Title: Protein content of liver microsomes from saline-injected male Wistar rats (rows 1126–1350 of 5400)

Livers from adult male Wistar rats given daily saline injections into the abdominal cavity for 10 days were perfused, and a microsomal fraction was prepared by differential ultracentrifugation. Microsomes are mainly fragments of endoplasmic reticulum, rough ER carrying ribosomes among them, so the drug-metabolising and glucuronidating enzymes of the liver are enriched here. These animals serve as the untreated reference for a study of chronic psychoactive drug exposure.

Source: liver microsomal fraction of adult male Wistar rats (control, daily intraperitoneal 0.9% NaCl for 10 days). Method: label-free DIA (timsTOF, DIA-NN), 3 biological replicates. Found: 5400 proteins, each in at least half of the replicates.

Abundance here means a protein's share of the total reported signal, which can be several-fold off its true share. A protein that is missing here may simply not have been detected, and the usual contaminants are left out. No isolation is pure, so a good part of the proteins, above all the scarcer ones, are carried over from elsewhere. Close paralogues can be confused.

rank,gene,protein_id,abundance (%),usual_location
1126,Ndufb9,B2RYW3,0.014,
1127,Selenoi,B4F7D7,0.014,
1128,Selenot,F8WFN1,0.013,
1129,Apoc1,P19939,0.013,secreted
1130,Snrpb2,A0A8I6GAM2,0.013,
1131,Atg9a,Q5FWU3,0.013,preautophagosomal structure membrane and cytoplasmic vesicle
1132,Pabpc4,A0A8I6ACF6,0.013,
1133,Dpp3,O55096,0.013,cytoplasm
1134,Hyi,F1LZJ4,0.013,
1135,Alg5,A0A8I6GIJ2,0.013,
1136,Impdh2,E9PU28,0.013,cytoplasm and nucleus
1137,Isy1,Q6AYB3,0.013,nucleus
1138,Haao,P46953,0.013,cytoplasm and cytosol
1139,Chchd4,Q5BJN5,0.013,mitochondrion
1140,Emc3,Q5U2V8,0.013,endoplasmic reticulum
1141,Lgals5,P47967,0.013,
1142,Galk2,Q5XIG6,0.013,
1143,Dars1,P15178,0.013,cytoplasm
1144,Magt1,A0A0G2K5G6,0.013,
1145,Anxa3,P14669,0.013,
1146,ifitm3,P26376,0.013,cell membrane and late endosome membrane
1147,Rdh10,Q80ZF7,0.013,microsome membrane and endoplasmic reticulum
1148,Vcl,P85972,0.013,cell membrane and cell junction
1149,Eif2s1,P68101,0.013,cytoplasm and stress granule
1150,Glyat,Q5PQT3,0.013,mitochondrion
1151,Tmed5,Q6AXN3,0.013,endoplasmic reticulum and Golgi
1152,Rps12l11,A0ABK0M3X9,0.013,
1153,Ociad1,Q5XIG4,0.013,endosome
1154,Slco1b2,Q9QZX8,0.013,basolateral cell membrane
1155,Rusf1,G3V8P5,0.013,
1156,Cap1,Q08163,0.013,cell membrane
1157,Odr4,A0A8I6A685,0.013,
1158,Chtopl1,M0RDD7,0.013,
1159,Srsf6,G3V6S8,0.013,nucleus
1160,Stom,A0A8I5ZV26,0.013,
1161,Erh,A0A8I6GLN9,0.013,
1162,Stim1,P84903,0.013,cell membrane and endoplasmic reticulum
1163,Ndufs5,B5DEL8,0.013,
1164,Mlec,Q5FVQ4,0.013,endoplasmic reticulum
1165,Gsto1,A6JHR8,0.013,
1166,Cisd2,A0ABK0LB68,0.013,
1167,Mrps2,A0ABK0L579,0.013,
1168,Mrpl38,Q5PQN9,0.013,mitochondrion
1169,Tspan7,B0BNE7,0.013,
1170,Gle1,A0A8I6A4N4,0.013,
1171,Eif3a,Q1JU68,0.013,cytoplasm
1172,Pcbd1,P61459,0.013,cytoplasm and nucleus
1173,Mpc1,P63031,0.013,mitochondrion
1174,Gadd45gip1,Q5XJW2,0.013,mitochondrion and nucleus
1175,Mfn2,Q8R500,0.013,mitochondrion
1176,Snu13,P55770,0.013,nucleus and nucleolus
1177,Aldh16a1,Q3T1L0,0.013,
1178,Atp6v0d1,A0A1B0GWX7,0.013,
1179,Pdzk1,Q9JJ40,0.013,membrane and cell membrane
1180,Adk,A0A0G2JSL8,0.013,
1181,Aprt,P36972,0.013,cytoplasm
1182,Serpina4,A0ABK0LIE8,0.013,
1183,Foxred1,D3ZEH2,0.013,
1184,Serpinf2,A0A8I6AQI7,0.013,
1185,Ergic3,A0A8I5ZPQ1,0.013,
1186,Jagn1,Q4KM64,0.013,endoplasmic reticulum
1187,Mt-co1,P05503,0.013,mitochondrion
1188,Rbm3,A0A0G2JUM7,0.013,
1189,Slc4a1,P23562,0.013,cell membrane and basolateral cell membrane
1190,Ndufb11,D4A7L4,0.013,
1191,Clptm1l,D4A416,0.013,
1192,Nbas,A0ABK0M4J6,0.013,
1193,Pafah1b1,P63004,0.013,cytoplasm and cytoskeleton
1194,Ndufa11,Q80W89,0.013,mitochondrion
1195,Cyp3a23-3a1,Q06884,0.013,
1196,Dad1,P61805,0.013,endoplasmic reticulum
1197,G3bp1,D3ZYS7,0.013,
1198,Mif,P30904,0.013,secreted and cytoplasm
1199,Uso1,P41542,0.013,cytoplasm and cytosol
1200,Timm10,P62074,0.012,mitochondrion
1201,Abca8a,A0ABK0LZ04,0.012,
1202,Larp4,A0A8I5ZLN6,0.012,
1203,Ptcd3,A0A8I6ANU2,0.012,
1204,Rsl1d1,A0A0G2JY68,0.012,
1205,Cmas,A0ABK0L1J0,0.012,
1206,Ifit1,A0ABK0L541,0.012,
1207,RGD1309362,Q4V797,0.012,
1208,Dynlrb1,P62628,0.012,cytoplasm and cytoskeleton
1209,Nceh1,B2GV54,0.012,cell membrane and microsome
1210,Extl1,A0ABK0LQD1,0.012,
1211,Mrpl19,D4A4A9,0.012,
1212,Fads6,D3ZEE9,0.012,
1213,Dpyd,A0A0G2K355,0.012,
1214,Enpp3,P97675,0.012,cell membrane and apical cell membrane
1215,Caprin1,Q5M9G3,0.012,cytoplasm and cytoplasmic ribonucleoprotein granule
1216,Npc1,A0A8I6AL97,0.012,
1217,Abcb11,O70127,0.012,apical cell membrane and recycling endosome membrane
1218,Taf15,A0A0G2K3Z7,0.012,
1219,L2hgdh,D3ZVS2,0.012,
1220,Npm1,A0A8L2Q2H9,0.012,
1221,C1qbp,O35796,0.012,mitochondrion and nucleus
1222,Cul9,A0A0G2K652,0.012,
1223,Gckr,Q07071,0.012,cytoplasm and nucleus
1224,Nit1,Q7TQ94,0.012,mitochondrion and cytoplasm
1225,Rad23b,Q4KMA2,0.012,nucleus and cytoplasm
1226,Hmox1,P06762,0.012,endoplasmic reticulum
1227,Pabpn1,G3V7Z8,0.012,
1228,Gng12,A0A8I6GAY3,0.012,
1229,Rhob,P62747,0.012,late endosome membrane and cell membrane
1230,ENSRNOG00000068816,A0A8I6AF38,0.012,
1231,Hspa13,O35162,0.012,microsome and endoplasmic reticulum
1232,Capza1,B2GUZ5,0.012,cytoplasm and cytoskeleton
1233,Xpnpep2,Q99MA2,0.012,cell membrane
1234,Ctnna1,Q5U302,0.012,
1235,Tmem82,A0ABK0L370,0.012,
1236,Ndufa10,Q561S0,0.012,mitochondrion
1237,Lcn12,A0A8I6A1Y6,0.012,
1238,Bet1,Q62896,0.012,endoplasmic reticulum and Golgi
1239,Agxt2,Q64565,0.012,mitochondrion
1240,Rtraf,F7EMB2,0.012,
1241,Os9,Q5RKH6,0.012,endoplasmic reticulum
1242,Hprt1,P27605,0.012,cytoplasm
1243,Mydgf,A0A8I5ZTQ0,0.012,
1244,Vps29,B2RZ78,0.012,cytoplasm and membrane
1245,Nipsnap1,A0A8I5ZW49,0.012,
1246,Rab9a,Q99P75,0.012,cell membrane and endoplasmic reticulum
1247,Gfer,Q63042,0.012,mitochondrion
1248,Sorbs1,A0A8I6ASS7,0.012,
1249,Tpt1,P63029,0.012,cytoplasm
1250,Mpeg1,A0A8I6AL73,0.012,
1251,Txndc15,Q5BJT4,0.012,cell projection and cilium membrane
1252,Tmpo,Q62733,0.012,nucleus and chromosome
1253,Hagh,O35952,0.012,mitochondrion and cytoplasm
1254,Tln1,A0A8I6ABG6,0.012,
1255,Gnpnat1,A6KDZ8,0.012,
1256,Rack1,P63245,0.012,cell membrane and cytoplasm
1257,Prpf19,Q9JMJ4,0.012,nucleus and nucleoplasm
1258,Rpl36a,P83883,0.012,cytoplasm
1259,Arpc3,B2GV73,0.012,
1260,Kpnb1,F2Z3Q8,0.012,
1261,Gapdh-ps17,D3ZME3,0.011,
1262,Ufm1,Q5BJP3,0.011,nucleus and cytoplasm
1263,Sdhc,A0A8I5Y7P2,0.011,
1264,Rbpms,A0A8I6G705,0.011,nucleus and cytoplasm
1265,Cpox,Q3B7D0,0.011,mitochondrion
1266,Nqo1,P05982,0.011,cytoplasm and cytosol
1267,Sptbn1,A0ABK0L8D0,0.011,
1268,Etfb,Q68FU3,0.011,mitochondrion
1269,Mrpl4,D4A131,0.011,
1270,Rps21,P05765,0.011,cytoplasm and cytosol
1271,Cpq,Q6IRK9,0.011,endoplasmic reticulum and Golgi
1272,Tubal3,A0ABK0LLE3,0.011,
1273,Cmc1,A0ABK0L6F4,0.011,
1274,St3gal6,Q569D2,0.011,
1275,Llph,B0BN98,0.011,
1276,Gcdh,A0A8I5ZN89,0.011,
1277,Psme2,Q63798,0.011,
1278,Cnbp,P62634,0.011,nucleus and cytoplasm
1279,Hmox2,P23711,0.011,microsome membrane and endoplasmic reticulum
1280,Acadvl,Q5M9H2,0.011,
1281,Paqr9,A0ABK0LBD5,0.011,
1282,Gorasp1,O35254,0.011,Golgi
1283,Slc22a1,Q63089,0.011,basolateral cell membrane and apical cell membrane
1284,Gar1,Q6AYA1,0.011,nucleus and nucleolus
1285,Nr3c1,P06536,0.011,cytoplasm and nucleus
1286,Acad11,B3DMA2,0.011,peroxisome and mitochondrion
1287,Rbp1,P02696,0.011,cytoplasm and lipid droplet
1288,Vps35,A0A8I6AI89,0.011,
1289,Ppp2r1a,A0ABK0LN53,0.011,
1290,Pign,A0ABK0LII5,0.011,
1291,Ncbp1,Q56A27,0.011,nucleus and cytoplasm
1292,Prrc2a,Q6MG48,0.011,cytoplasm and nucleus
1293,Ipo7,D4AE96,0.011,
1294,Actr3,Q4V7C7,0.011,cytoplasm and cytoskeleton
1295,Lasp1,Q99MZ8,0.011,cytoplasm and cell cortex
1296,Slc33a1,Q6AYY8,0.011,endoplasmic reticulum
1297,Ktn1,A0A8I6A4W2,0.011,
1298,Stat3,P52631,0.011,cytoplasm and nucleus
1299,Hpn,Q05511,0.011,cell membrane and apical cell membrane
1300,Xrcc5,A0ABK0LB79,0.011,
1301,Carhsp1,Q9WU49,0.011,cytoplasm and p-body
1302,Prpf6,A1A5S1,0.011,nucleus and nucleoplasm
1303,Grhpr,A0A8J8XIM5,0.011,
1304,Cct4,Q7TPB1,0.011,cytoplasm and melanosome
1305,Acads,P15651,0.011,mitochondrion
1306,Slc25a22,A0A0G2K5L2,0.011,mitochondrion
1307,Cct8,D4ACB8,0.011,
1308,Dio1,P24389,0.011,cell membrane and endoplasmic reticulum
1309,Igf2r,A0A8I6GLL6,0.011,
1310,Msi2,A0A8I6AAP6,0.011,
1311,Acadm,P08503,0.011,mitochondrion
1312,Mavs,Q66HG9,0.011,mitochondrion and peroxisome
1313,Gsta4,P14942,0.011,cytoplasm
1314,Irgm,Q6AYC2,0.011,Golgi and cell membrane
1315,Cd47,A0A8L2R5X3,0.011,
1316,Pnkd,D3ZXB0,0.011,
1317,Rab8a,P35280,0.011,cell membrane and Golgi
1318,Larp7,Q5XI01,0.011,nucleus and nucleoplasm
1319,Map7d1,A0A8I5ZM56,0.011,cytoplasm and cytoskeleton
1320,Letm1,Q5XIN6,0.011,mitochondrion
1321,Derl1,A0A8I6AIT0,0.011,
1322,Dpagt1,A0A8I6GKZ9,0.011,
1323,Syvn1,F7FG68,0.011,
1324,Spcs1,D3ZFK5,0.011,
1325,Cd163,A0A0G2JVY2,0.011,
1326,Rnh1,A0ABK0KWL7,0.011,
1327,Pa2g4,Q6AYD3,0.011,cytoplasm and nucleus
1328,Sf3b4,Q6AYL5,0.011,nucleus
1329,Shfl,A0A8I6AT40,0.011,
1330,Capzb,Q5XI32,0.011,cytoplasm and cytoskeleton
1331,Rab38,Q63483,0.011,
1332,Hrg,Q99PS8,0.01,secreted
1333,Mt-nd5,P11661,0.01,mitochondrion
1334,Stab1,D3ZWH1,0.01,
1335,Gpld1,G3V8B1,0.01,
1336,Tpp2,Q64560,0.01,cytoplasm and nucleus
1337,Mrpl45,D4A104,0.01,
1338,Timm50,A0A8I6ACU9,0.01,
1339,Cfl1,P45592,0.01,nucleus and cytoplasm
1340,Hint3,F1M9G8,0.01,
1341,Thrap3,Q5M7V8,0.01,nucleus and nucleoplasm
1342,Tor1a,Q68G38,0.01,endoplasmic reticulum and nucleus
1343,Fgl1,Q5M8C6,0.01,secreted
1344,Gbe1,A0ABK0LHH2,0.01,
1345,Cct2,Q5XIM9,0.01,cytoplasm
1346,Yes1,A6KFB6,0.01,
1347,Lclat1,A0ABK0LNG8,0.01,
1348,Shmt1,Q6TXG7,0.01,
1349,Tpm4,P09495,0.01,cytoplasm and cytoskeleton
1350,Gstk1,P24473,0.01,mitochondrion